**FAD-binding FR-type domain-containing protein (CHLRE_09g401515v5), Chlamydomonas reinhardtii**

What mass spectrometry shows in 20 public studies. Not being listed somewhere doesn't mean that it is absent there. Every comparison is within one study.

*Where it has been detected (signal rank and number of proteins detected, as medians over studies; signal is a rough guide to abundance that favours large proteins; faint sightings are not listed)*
- cultured cells; rank 1000 of 2600 (18 studies, middle half 580 to 1100)

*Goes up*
- Chlamydomonas reinhardtii CC-4349 cells grown photoautotrophically | very low CO2 (24 h) vs high CO2, in wild type | 1.6-fold (n=6)

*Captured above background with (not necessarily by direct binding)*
- anti-HA pull-downs from Chlamydomonas reinhardtii cells | HA-tagged uL5 pull-down (chloramphenicol) vs untagged control pull-down | 6.4-fold (n=3)
- anti-HA pull-downs of plastid ribosomes (uL5c-HA) from Chlamydomonas reinhardtii CC-1690 cells vs anti-HA pull-downs from Chlamydomonas reinhardtii CC-1690 cells without HA-tagged protein | uL5c-HA pull-down vs untagged control, both after 15 min at 40 °C | 6.1-fold (n=3)
- anti-HA pull-downs of plastid ribosomes (uL5c-HA) from Chlamydomonas reinhardtii CC-1690 cells vs anti-HA pull-downs from Chlamydomonas reinhardtii CC-1690 cells without HA-tagged protein | uL5c-HA pull-down vs untagged control, both after 180 min at 40 °C | 100-fold (n=3)